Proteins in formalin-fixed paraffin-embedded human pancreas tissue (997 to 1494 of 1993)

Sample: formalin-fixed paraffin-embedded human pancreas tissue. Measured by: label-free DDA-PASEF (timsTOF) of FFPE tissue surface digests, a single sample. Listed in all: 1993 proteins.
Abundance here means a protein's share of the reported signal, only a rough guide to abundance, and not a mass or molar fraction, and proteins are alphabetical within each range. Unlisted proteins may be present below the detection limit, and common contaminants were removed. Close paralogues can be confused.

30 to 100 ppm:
gene	protein
ABCE1	ATP-binding cassette sub-family E member 1
ACBD3	Golgi resident protein GCP60
ACE	Angiotensin-converting enzyme
ACTR1A	Alpha-centractin
ADH5	Alcohol dehydrogenase class-3
ADRM1	Proteasomal ubiquitin receptor ADRM1
AHCYL1	S-adenosylhomocysteine hydrolase-like protein 1
AIFM1	Apoptosis-inducing factor 1, mitochondrial
AKR1B1	Aldo-keto reductase family 1 member B1
AKR7A3	Aldo-keto reductase family 7 member A3
AMBP	Protein AMBP
APEH	Acylamino-acid-releasing enzyme
ARCN1	Coatomer subunit delta
ARF1	ADP-ribosylation factor 1
ARF3	ADP-ribosylation factor 3
ARHGAP45	Rho GTPase-activating protein 45
ARPC5	Actin-related protein 2/3 complex subunit 5
ASL	Argininosuccinate lyase
ASNS	Asparagine synthetase [glutamine-hydrolyzing]
ATP13A1	Endoplasmic reticulum transmembrane helix translocase
ATP6V1G1	V-type proton ATPase subunit G 1
ATP6V1H	V-type proton ATPase subunit H
BLVRB	Flavin reductase (NADPH)
CAVIN3	Caveolae-associated protein 3
CD44	CD44 antigen
CDK5RAP3	CDK5 regulatory subunit-associated protein 3
CENPV	Centromere protein V
CFTR	Cystic fibrosis transmembrane conductance regulator
CHCHD3	MICOS complex subunit MIC19
CHGA	Chromogranin-A
CHLSN	Protein cholesin
CHMP2A	Charged multivesicular body protein 2a
CLTB	Clathrin light chain B
CMPK1	UMP-CMP kinase
CNP	2',3'-cyclic-nucleotide 3'-phosphodiesterase
CNPY2	Protein canopy homolog 2
COPS2	COP9 signalosome complex subunit 2
CPNE1	Copine-1
CPNE3	Copine-3
CRAT	Carnitine O-acetyltransferase
CRELD2	Protein disulfide isomerase CRELD2
CRKL	Crk-like protein
CYBRD1	Plasma membrane ascorbate-dependent reductase CYBRD1
DAG1	Dystroglycan 1
DARS1	Aspartate--tRNA ligase, cytoplasmic
DDX23	Probable ATP-dependent RNA helicase DDX23
DHRS7	Dehydrogenase/reductase SDR family member 7
DNAJA2	DnaJ homolog subfamily A member 2
DPF2	Zinc finger protein ubi-d4
DPYSL3	Dihydropyrimidinase-related protein 3
DYNC1I2	Cytoplasmic dynein 1 intermediate chain 2
DYNC1LI1	Cytoplasmic dynein 1 light intermediate chain 1
EFTUD2	116 kDa U5 small nuclear ribonucleoprotein component
EIF1	Eukaryotic translation initiation factor 1
EIF2B5	Translation initiation factor eIF2B subunit epsilon
EIF3H	Eukaryotic translation initiation factor 3 subunit H
EIF3L	Eukaryotic translation initiation factor 3 subunit L
EIF4E	Eukaryotic translation initiation factor 4E
EIF4G2	Eukaryotic translation initiation factor 4 gamma 2
EIF6	Eukaryotic translation initiation factor 6
EMILIN1	EMILIN-1
EPB41L3	Band 4.1-like protein 3
ERGIC1	Endoplasmic reticulum-Golgi intermediate compartment protein 1
ERO1A	ERO1-like protein alpha
ERP27	Endoplasmic reticulum resident protein 27
ESYT1	Extended synaptotagmin-1
ETF1	Eukaryotic peptide chain release factor subunit 1
FABP4	Fatty acid-binding protein, adipocyte
FAHD2A	Oxaloacetate tautomerase FAHD2A, mitochondrial
FHL1	Four and a half LIM domains protein 1
FKBP5	Peptidyl-prolyl cis-trans isomerase FKBP5
FTH1	Ferritin heavy chain
FYTTD1	UAP56-interacting factor
GC	Vitamin D-binding protein
GHRL	Appetite-regulating hormone
GLIPR2	Golgi-associated plant pathogenesis-related protein 1
GNAI2	Guanine nucleotide-binding protein G(i) subunit alpha-2
GNAI3	Guanine nucleotide-binding protein G(i) subunit alpha-3
GOLGB1	Golgin subfamily B member 1
GRHPR	Glyoxylate reductase/hydroxypyruvate reductase
GSTA2	Glutathione S-transferase A2
GSTM2	Glutathione S-transferase Mu 2
H2AC21	Histone H2A type 2-B
HDGFL2	Hepatoma-derived growth factor-related protein 2
HIBADH	3-hydroxyisobutyrate dehydrogenase, mitochondrial
HSD17B10	3-hydroxyacyl-CoA dehydrogenase type-2
HSPH1	Heat shock protein 105 kDa
IGKV3-20	Immunoglobulin kappa variable 3-20
IGKV3D-11	Immunoglobulin kappa variable 3D-11
IGLV3-21	Immunoglobulin lambda variable 3-21
IMMT	MICOS complex subunit MIC60
ISOC1	Isochorismatase domain-containing protein 1
ITGA6	Integrin alpha-6
KGD4	Alpha-ketoglutarate dehydrogenase component 4
KPNB1	Importin subunit beta-1
LAMA4	Laminin subunit alpha-4
LARS1	Leucine--tRNA ligase, cytoplasmic
LIMA1	LIM domain and actin-binding protein 1
LRBA	Lipopolysaccharide-responsive and beige-like anchor protein
LSM14A	Protein LSM14 homolog A
MAN1A1	Mannosyl-oligosaccharide 1,2-alpha-mannosidase IA
MAP7	Ensconsin
MTA2	Metastasis-associated protein MTA2
MTPN	Myotrophin
MYL9	Myosin regulatory light polypeptide 9
NAGK	N-acetyl-D-glucosamine kinase
NAP1L4	Nucleosome assembly protein 1-like 4
NAPA	Alpha-soluble NSF attachment protein
NEDD4L	E3 ubiquitin-protein ligase NEDD4-like
NELFE	Negative elongation factor E
NFXL1	NF-X1-type zinc finger protein NFXL1
NME2	Nucleoside diphosphate kinase B
NOP10	H/ACA ribonucleoprotein complex subunit 3
NOP2	28S rRNA (cytosine(4447)-C(5))-methyltransferase
NTPCR	Cancer-related nucleoside-triphosphatase
NUDT9	ADP-ribose pyrophosphatase, mitochondrial
PAICS	Bifunctional phosphoribosylaminoimidazole carboxylase/phosphoribosylaminoimidazole succinocarboxamide synthetase
PAK2	Serine/threonine-protein kinase PAK 2
PAPSS2	Bifunctional 3'-phosphoadenosine 5'-phosphosulfate synthase 2
PCBP2	Poly(rC)-binding protein 2
PCNP	PEST proteolytic signal-containing nuclear protein
PFDN2	Prefoldin subunit 2
PGLS	6-phosphogluconolactonase
PLS3	Plastin-3
PPA2	Inorganic pyrophosphatase 2, mitochondrial
PPP1CB	Serine/threonine-protein phosphatase PP1-beta catalytic subunit
PPP1R12A	Protein phosphatase 1 regulatory subunit 12A
PPP2R2A	Serine/threonine-protein phosphatase 2A 55 kDa regulatory subunit B alpha isoform
PRPF3	U4/U6 small nuclear ribonucleoprotein Prp3
PRPF40A	Pre-mRNA-processing factor 40 homolog A
PRPF8	Pre-mRNA-processing-splicing factor 8
PSMA6	Proteasome subunit alpha type-6
PSMB2	Proteasome subunit beta type-2
PSMD5	26S proteasome non-ATPase regulatory subunit 5
PSME2	Proteasome activator complex subunit 2
PTER	N-acetyltaurine hydrolase
PYM1	Partner of Y14 and mago
QARS1	Glutamine--tRNA ligase
RAB27A	Ras-related protein Rab-27A
RARS1	Arginine--tRNA ligase, cytoplasmic
RBM10	RNA-binding protein 10
RBM12	RNA-binding protein 12
RBM4	RNA-binding protein 4
RCN1	Reticulocalbin-1
RSL1D1	Ribosomal L1 domain-containing protein 1
RTN4	Reticulon-4
SCAMP3	Secretory carrier-associated membrane protein 3
SCGN	Secretagogin
SEC61A1	Protein transport protein Sec61 subunit alpha isoform 1
SEC62	Translocation protein SEC62
SEPTIN8	Septin-8
SERPING1	Plasma protease C1 inhibitor
SERPINH1	Serpin H1
SH3BGRL3	SH3 domain-binding glutamic acid-rich-like protein 3
SIDT2	SID1 transmembrane family member 2
SLK	STE20-like serine/threonine-protein kinase
SMARCA5	SWI/SNF-related matrix-associated actin-dependent regulator of chromatin subfamily A member 5
SMARCC2	SWI/SNF complex subunit SMARCC2
SMPDL3B	Acid sphingomyelinase-like phosphodiesterase 3b
SNU13	NHP2-like protein 1
SNX2	Sorting nexin-2
SNX5	Sorting nexin-5
SPTBN2	Spectrin beta chain, non-erythrocytic 2
SRRT	Serrate RNA effector molecule homolog
SRSF5	Serine/arginine-rich splicing factor 5
ST13P4	Putative protein FAM10A4
STOM	Stomatin
STRAP	Serine-threonine kinase receptor-associated protein
STT3B	Dolichyl-diphosphooligosaccharide--protein glycosyltransferase subunit STT3B
STX12	Syntaxin-12
STX7	Syntaxin-7
SUCLG1	Succinate--CoA ligase [ADP/GDP-forming] subunit alpha, mitochondrial
SUPT6H	Transcription elongation factor SPT6
SYTL1	Synaptotagmin-like protein 1
TES	Testin
THY1	Thy-1 membrane glycoprotein
TLN2	Talin-2
TMED4	Transmembrane emp24 domain-containing protein 4
TMED9	Transmembrane emp24 domain-containing protein 9
TMX2	Thioredoxin-related transmembrane protein 2
TOLLIP	Toll-interacting protein
TOP1	DNA topoisomerase 1
TPP1	Tripeptidyl-peptidase 1
TPPP3	Tubulin polymerization-promoting protein family member 3
TPSD1	Tryptase delta
TRAP1	Heat shock protein 75 kDa, mitochondrial
TUFM	Elongation factor Tu, mitochondrial
TXN	Thioredoxin
TXNDC12	Thioredoxin domain-containing protein 12
TXNDC17	Thioredoxin domain-containing protein 17
U2AF2	Splicing factor U2AF 65 kDa subunit
UBE2D2	Ubiquitin-conjugating enzyme E2 D2
UBE2D3	Ubiquitin-conjugating enzyme E2 D3
UBE2I	SUMO-conjugating enzyme UBC9
UBTF	Nucleolar transcription factor 1
USP5	Ubiquitin carboxyl-terminal hydrolase 5
VDAC2	Non-selective voltage-gated ion channel VDAC2
VIL1	Villin-1
VPS4B	Vacuolar protein sorting-associated protein 4B
WASF2	Actin-binding protein WASF2
YLPM1	YLP motif-containing protein 1
ZC3H14	Zinc finger CCCH domain-containing protein 14
ZNF22	Zinc finger protein 22

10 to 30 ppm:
gene	protein
AAK1	AP2-associated protein kinase 1
ABI1	Abl interactor 1
ACAA2	3-ketoacyl-CoA thiolase, mitochondrial
ACP2	Lysosomal acid phosphatase
ACTB	Actin, cytoplasmic 1
ACTL6A	Actin-like protein 6A
ACTR3	Actin-related protein 3
ADIRF	Adipogenesis regulatory factor
AGO1	Protein argonaute-1
AHSG	Alpha-2-HS-glycoprotein
ALCAM	CD166 antigen
ALDH2	Aldehyde dehydrogenase, mitochondrial
ALDH3A2	Aldehyde dehydrogenase family 3 member A2
AP3D1	AP-3 complex subunit delta-1
APOB	Apolipoprotein B-100
APOD	Apolipoprotein D
ARF4	ADP-ribosylation factor 4
ARF5	ADP-ribosylation factor 5
ARFGAP2	ADP-ribosylation factor GTPase-activating protein 2
ARFIP1	Arfaptin-1
ARHGAP1	Rho GTPase-activating protein 1
ARPC4	Actin-related protein 2/3 complex subunit 4
ASPH	Aspartyl/asparaginyl beta-hydroxylase
ASRGL1	Isoaspartyl peptidase/L-asparaginase
ATP2A2	Sarcoplasmic/endoplasmic reticulum calcium ATPase 2
ATP5PD	ATP synthase peripheral stalk subunit d, mitochondrial
ATP5PF	ATP synthase peripheral stalk subunit F6, mitochondrial
BDH2	Dehydrogenase/reductase SDR family member 6
BLMH	Bleomycin hydrolase
BLOC1S2	Biogenesis of lysosome-related organelles complex 1 subunit 2
BUB3	Mitotic checkpoint protein BUB3
C11orf98	Uncharacterized protein C11orf98
C1QBP	Complement component 1 Q subcomponent-binding protein, mitochondrial
C1QC	Complement C1q subcomponent subunit C
CAMK1	Calcium/calmodulin-dependent protein kinase type 1
CAMK1D	Calcium/calmodulin-dependent protein kinase type 1D
CAPZA1	F-actin-capping protein subunit alpha-1
CCT5	T-complex protein 1 subunit epsilon
CD2BP2	CD2 antigen cytoplasmic tail-binding protein 2
CDC42EP1	Cdc42 effector protein 1
CFL2	Cofilin-2
CHD4	Chromodomain-helicase-DNA-binding protein 4
CHD5	Chromodomain-helicase-DNA-binding protein 5
CHMP2B	Charged multivesicular body protein 2b
CLIC4	Chloride intracellular channel protein 4
CLINT1	Clathrin interactor 1
CNN2	Calponin-2
CNN3	Calponin-3
COBLL1	Cordon-bleu protein-like 1
COPB1	Coatomer subunit beta
COPB2	Coatomer subunit beta'
COPE	Coatomer subunit epsilon
COTL1	Coactosin-like protein
COX5A	Cytochrome c oxidase subunit 5A, mitochondrial
CPT1A	Carnitine O-palmitoyltransferase 1, liver isoform
CSNK2A1	Casein kinase II subunit alpha
CTBP1	C-terminal-binding protein 1
CTSZ	Cathepsin Z
CWC15	Spliceosome-associated protein CWC15 homolog
CYFIP1	Cytoplasmic FMR1-interacting protein 1
DDT	D-dopachrome decarboxylase
DDTL	D-dopachrome decarboxylase-like protein
DLD	Dihydrolipoyl dehydrogenase, mitochondrial
DLG1	Disks large homolog 1
DMD	Dystrophin
DNAJA1	DnaJ homolog subfamily A member 1
DNAJB1	DnaJ homolog subfamily B member 1
DNAJB4	DnaJ homolog subfamily B member 4
DNAJC1	DnaJ homolog subfamily C member 1
DNM2	Dynamin-2
DPP4	Dipeptidyl peptidase 4
DPP7	Dipeptidyl peptidase 2
DTNA	Dystrobrevin alpha
DTNB	Dystrobrevin beta
DUT	Deoxyuridine 5'-triphosphate nucleotidohydrolase, mitochondrial
DYNC1LI2	Cytoplasmic dynein 1 light intermediate chain 2
ECH1	Delta(3,5)-Delta(2,4)-dienoyl-CoA isomerase, mitochondrial
ECHS1	Enoyl-CoA hydratase, mitochondrial
EHD2	EH domain-containing protein 2
EIF2B4	Translation initiation factor eIF2B subunit delta
EIF3B	Eukaryotic translation initiation factor 3 subunit B
EIF3F	Eukaryotic translation initiation factor 3 subunit F
EIF5	Eukaryotic translation initiation factor 5
EMC3	ER membrane protein complex subunit 3
EPB41	Protein 4.1
EPHX2	Bifunctional epoxide hydrolase 2
EPPK1	Epiplakin
EPS15L1	Epidermal growth factor receptor substrate 15-like 1
EXOSC3	Exosome complex component RRP40
F2	Prothrombin
FAM98A	Protein FAM98A
FAM98B	Protein FAM98B
FYCO1	FYVE and coiled-coil domain-containing protein 1
GAMT	Guanidinoacetate N-methyltransferase
GATA6	Transcription factor GATA-6
GET3	ATPase GET3
GLRX3	Glutaredoxin-3
GNB1	Guanine nucleotide-binding protein G(I)/G(S)/G(T) subunit beta-1
GPD1L	Glycerol-3-phosphate dehydrogenase 1-like protein
GPHN	Gephyrin
GPX3	Glutathione peroxidase 3
GSS	Glutathione synthetase
GYG1	Glycogenin-1
HADH	Hydroxyacyl-coenzyme A dehydrogenase, mitochondrial
HADHA	Trifunctional enzyme subunit alpha, mitochondrial
HDAC1	Histone deacetylase 1
HDAC2	Histone deacetylase 2
HDDC3	Guanosine-3',5'-bis(diphosphate) 3'-pyrophosphohydrolase MESH1
HERC4	Probable E3 ubiquitin-protein ligase HERC4
HEXB	Beta-hexosaminidase subunit beta
HGS	Hepatocyte growth factor-regulated tyrosine kinase substrate
HLA-DRA	HLA class II histocompatibility antigen, DR alpha chain
HMGB3	High mobility group protein B3
HMGN2	Non-histone chromosomal protein HMG-17
HSD17B12	Very-long-chain 3-oxoacyl-CoA reductase
HSP90B2P	Putative endoplasmin-like protein
HUWE1	E3 ubiquitin-protein ligase HUWE1
HYI	Putative hydroxypyruvate isomerase
IARS1	Isoleucine--tRNA ligase, cytoplasmic
IDH2	Isocitrate dehydrogenase [NADP], mitochondrial
IGHA2	Immunoglobulin heavy constant alpha 2
IGHG2	Immunoglobulin heavy constant gamma 2
IGLV1-47	Immunoglobulin lambda variable 1-47
IGLV3-9	Immunoglobulin lambda variable 3-9
IK	Protein Red
ILF2	Interleukin enhancer-binding factor 2
IMPDH2	Inosine-5'-monophosphate dehydrogenase 2
IRF2BP2	Interferon regulatory factor 2-binding protein 2
ISYNA1	Inositol-3-phosphate synthase 1
ITGB4	Integrin beta-4
ITIH1	Inter-alpha-trypsin inhibitor heavy chain H1
JUP	Junction plakoglobin
KAT7	Histone acetyltransferase KAT7
KIF5A	Kinesin heavy chain isoform 5A
KIF5C	Kinesin heavy chain isoform 5C
KNG1	Kininogen-1
LAD1	Ladinin-1
LCLAT1	Lysocardiolipin acyltransferase 1
LHPP	Phospholysine phosphohistidine inorganic pyrophosphate phosphatase
LSM14B	Protein LSM14 homolog B
LSM2	U6 snRNA-associated Sm-like protein LSm2
MAD1L1	Mitotic spindle assembly checkpoint protein MAD1
MAGT1	Dolichyl-diphosphooligosaccharide--protein glycosyltransferase subunit MAGT1
MAPK1	Mitogen-activated protein kinase 1
MARK2	Serine/threonine-protein kinase MARK2
METAP1	Methionine aminopeptidase 1
MIA2	Melanoma inhibitory activity protein 2
MUC1	Mucin-1
MVP	Major vault protein
NAE1	NEDD8-activating enzyme E1 regulatory subunit
NAMPT	Nicotinamide phosphoribosyltransferase
NAXD	ATP-dependent (S)-NAD(P)H-hydrate dehydratase
NCF2	Neutrophil cytosol factor 2
NDUFB10	NADH dehydrogenase [ubiquinone] 1 beta subcomplex subunit 10
NEMF	Ribosome quality control complex subunit NEMF
NENF	Neudesin
NFIA	Nuclear factor 1 A-type
NHERF2	Na(+)/H(+) exchange regulatory cofactor NHE-RF2
NHLRC2	NHL repeat-containing protein 2
NHP2	H/ACA ribonucleoprotein complex subunit 2
NIN	Ninein
NOL7	U3 small nucleolar RNA-associated protein NOL7
NSUN2	RNA cytosine C(5)-methyltransferase NSUN2
OS9	Protein OS-9
PABPN1	Polyadenylate-binding protein 2
PACSIN3	Protein kinase C and casein kinase substrate in neurons protein 3
PAK4	Serine/threonine-protein kinase PAK 4
PALM3	Paralemmin-3
PAPSS1	Bifunctional 3'-phosphoadenosine 5'-phosphosulfate synthase 1
PBXIP1	Pre-B-cell leukemia transcription factor-interacting protein 1
PDCD6	Programmed cell death protein 6
PFAS	Phosphoribosylformylglycinamidine synthase
PFDN6	Prefoldin subunit 6
PGM2	Phosphopentomutase
PGM3	Phosphoacetylglucosamine mutase
PHLPP1	PH domain leucine-rich repeat-containing protein phosphatase 1
PIN1	Peptidyl-prolyl cis-trans isomerase NIMA-interacting 1
PIN4	Peptidyl-prolyl cis-trans isomerase NIMA-interacting 4
PITPNB	Phosphatidylinositol transfer protein beta isoform
PLIN4	Perilipin-4
PML	Protein PML
POLR2A	DNA-directed RNA polymerase II subunit RPB1
PPIF	Peptidyl-prolyl cis-trans isomerase F, mitochondrial
PPIP5K2	Inositol hexakisphosphate and diphosphoinositol-pentakisphosphate kinase 2
PPP2R1A	Serine/threonine-protein phosphatase 2A 65 kDa regulatory subunit A alpha isoform
PPP2R2D	Serine/threonine-protein phosphatase 2A 55 kDa regulatory subunit B delta isoform
PQBP1	Polyglutamine-binding protein 1
PREB	Guanine nucleotide-exchange factor SEC12
PRKCA	Protein kinase C alpha type
PSMA2	Proteasome subunit alpha type-2
PSMA3	Proteasome subunit alpha type-3
PSMA4	Proteasome subunit alpha type-4
PSMB7	Proteasome subunit beta type-7
PSMB8	Proteasome subunit beta type-8
PSMC1	26S proteasome regulatory subunit 4
PSMC3	26S proteasome regulatory subunit 6A
PSMD1	26S proteasome non-ATPase regulatory subunit 1
PSMD12	26S proteasome non-ATPase regulatory subunit 12
PSMD3	26S proteasome non-ATPase regulatory subunit 3
PSMD4	26S proteasome non-ATPase regulatory subunit 4
PSMD7	26S proteasome non-ATPase regulatory subunit 7
PTBP3	Polypyrimidine tract-binding protein 3
PTGR1	Prostaglandin reductase 1
PYGB	Glycogen phosphorylase, brain form
RAB13	Ras-related protein Rab-13
RAB21	Ras-related protein Rab-21
RAB6A	Ras-related protein Rab-6A
RALB	Ras-related protein Ral-B
RANBP2	E3 SUMO-protein ligase RanBP2
RBM15	RNA-binding protein 15
RBM42	RNA-binding protein 42
RBP1	Retinol-binding protein 1
REG1B	Lithostathine-1-beta
RHOG	Rho-related GTP-binding protein RhoG
RNF40	E3 ubiquitin-protein ligase BRE1B
RPL3L	Ribosomal protein uL3-like
RPRD1B	Regulation of nuclear pre-mRNA domain-containing protein 1B
RRP12	RRP12-like protein
RTF1	RNA polymerase-associated protein RTF1 homolog
S100A4	Protein S100-A4
S100A8	Protein S100-A8
SAFB2	Scaffold attachment factor B2
SAR1B	Small COPII coat GTPase SAR1B
SARDH	Sarcosine dehydrogenase, mitochondrial
SCAMP1	Secretory carrier-associated membrane protein 1
SCCPDH	Saccharopine dehydrogenase-like oxidoreductase
SEC13	Protein SEC13 homolog
SEL1L	Protein sel-1 homolog 1
SENP3	Sentrin-specific protease 3
SEPHS1	Selenide, water dikinase 1
SEPTIN7	Septin-7
SF3A2	Splicing factor 3A subunit 2
SF3B3	Splicing factor 3B subunit 3
SF3B4	Splicing factor 3B subunit 4
SGSH	N-sulphoglucosamine sulphohydrolase
SH3BGRL	Adapter SH3BGRL
SH3GLB1	Endophilin-B1
SHMT2	Serine hydroxymethyltransferase, mitochondrial
SLC2A1	Solute carrier family 2, facilitated glucose transporter member 1
SLC3A2	Amino acid transporter heavy chain SLC3A2
SLC43A1	Large neutral amino acids transporter small subunit 3
SNAP23	Synaptosomal-associated protein 23
SNRNP27	U4/U6.U5 small nuclear ribonucleoprotein 27 kDa protein
SNRPB2	U2 small nuclear ribonucleoprotein B''
SORBS1	Sorbin and SH3 domain-containing protein 1
SPCS3	Signal peptidase complex subunit 3
SPTBN4	Spectrin beta chain, non-erythrocytic 4
SRSF12	Serine/arginine-rich splicing factor 12
SSBP1	Single-stranded DNA-binding protein, mitochondrial
STARD10	START domain-containing protein 10
STAT1	Signal transducer and activator of transcription 1-alpha/beta
STOML2	Stomatin-like protein 2, mitochondrial
STX5	Syntaxin-5
SUN1	SUN domain-containing protein 1
SUPT16H	FACT complex subunit SPT16
SUPT5H	Transcription elongation factor SPT5
SYNGR2	Synaptogyrin-2
TCEA1	Transcription elongation factor A protein 1
TCERG1	Transcription elongation regulator 1
TGFBI	Transforming growth factor-beta-induced protein ig-h3
TGM2	Protein-glutamine gamma-glutamyltransferase 2
THUMPD1	THUMP domain-containing protein 1
TIAL1	Nucleolysin TIAR
TINAGL1	Tubulointerstitial nephritis antigen-like
TJP2	Tight junction protein 2
TM9SF4	Transmembrane 9 superfamily member 4
TMEM256	Transmembrane protein 256
TMOD3	Tropomodulin-3
TMX1	Thioredoxin-related transmembrane protein 1
TNXA	Putative tenascin-XA
TP53BP1	TP53-binding protein 1
TPM1	Tropomyosin alpha-1 chain
TPM2	Tropomyosin beta chain
TRIP11	Thyroid receptor-interacting protein 11
TRIQK	Triple QxxK/R motif-containing protein
TSNAX	Translin-associated protein X
TTC1	Tetratricopeptide repeat protein 1
TUBB4A	Tubulin beta-4A chain
TWF1	Twinfilin-1
U2SURP	U2 snRNP-associated SURP motif-containing protein
UBA2	SUMO-activating enzyme subunit 2
UBAP2L	Ubiquitin-associated protein 2-like
UBE2L3	Ubiquitin-conjugating enzyme E2 L3
UBE2M	NEDD8-conjugating enzyme Ubc12
UBE2V2	Ubiquitin-conjugating enzyme E2 variant 2
UCHL3	Ubiquitin carboxyl-terminal hydrolase isozyme L3
UCHL5	Ubiquitin carboxyl-terminal hydrolase isozyme L5
UQCRC1	Cytochrome b-c1 complex subunit 1, mitochondrial
UQCRQ	Cytochrome b-c1 complex subunit 8
USP39	Ubiquitin carboxyl-terminal hydrolase 39
VAMP8	Vesicle-associated membrane protein 8
VPS4A	Vacuolar protein sorting-associated protein 4A
WASL	Actin nucleation-promoting factor WASL
ZC3H15	Zinc finger CCCH domain-containing protein 15
ZFR	Zinc finger RNA-binding protein